Polar metabolites in liver of female NSG mice (positive-ion HILIC)

Livers from untreated adult female NOD scid gamma (NSG) mice, the controls of a pharmacokinetic study of the Complex I inhibitor Fasnall, were extracted in 80% methanol. Polar metabolites were measured by targeted LC-MS in positive ion mode.

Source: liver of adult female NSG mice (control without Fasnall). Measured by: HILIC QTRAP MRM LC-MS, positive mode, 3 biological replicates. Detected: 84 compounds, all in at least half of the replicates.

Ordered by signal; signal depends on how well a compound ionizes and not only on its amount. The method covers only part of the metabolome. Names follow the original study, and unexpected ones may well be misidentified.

- Betaine
- AMP
- Carnitine
- CAR 2:0
- Glutathione
- Creatine
- Inosine
- Hypoxanthine
- Alanine
- Nicotinamide
- N,N-Dimethylglycine
- Glutamine
- Urea
- Lysine
- Ornithine
- Butyrylcarnitine
- Tyrosine
- Histidine
- Valine
- Methionine
- Pyroglutamic acid
- Tryptophan
- NAD+
- Isoleucine
- Sarcosine
- ADP
- Proline
- Citrulline
- Leucine
- Serine
- Threonine
- N,N,N-Trimethyllysine
- Adenine
- Valerylcarnitine
- CAR 3:0;DC
- trans-4-Hydroxyproline
- Glycine
- beta-Alanine
- Acetylcarnitine
- Guanosine
- N-alpha-Acetyllysine
- Asymmetric dimethylarginine
- Pipecolic acid
- 4-Aminobenzoic acid
- Ethanolamine
- Acetyl-CoA
- Picolinic acid or Nicotinic acid
- Asparagine
- N6-Acetyllysine
- Pantothenic acid
- ATP
- CAR 18:0
- CAR 6:0
- CAR 16:0
- Trimethylamine N-oxide
- CAR 18:1
- CAR 22:1
- Guanine
- CAR 20:1
- Imidazoleacetic acid
- Picolinic acid
- 3-Ureidopropionic acid
- Deoxycytidine
- Kynurenine
- 5-Aminovaleric acid
- N6-Methyllysine
- Kynurenic acid
- N-Acetylmethionine
- CAR 8:0
- CAR 16:1
- CAR 17:0
- CAR 9:0
- NADH
- Deoxyguanosine
- CAR 17:1
- Acetylcholine
- Adenosylcobalamin
- N6,N6-Dimethyllysine
- Glucosamine
- CAR 11:0
- CAR 1:0
- Methylcobalamin
- Myristoyl-CoA
- Octanoyl-CoA

Betaine tops the list, with dimethylglycine and sarcosine further down, the steps of the liver's betaine pathway for methylating homocysteine. Glutathione, which reflects the liver's antioxidant role, is also among the most abundant.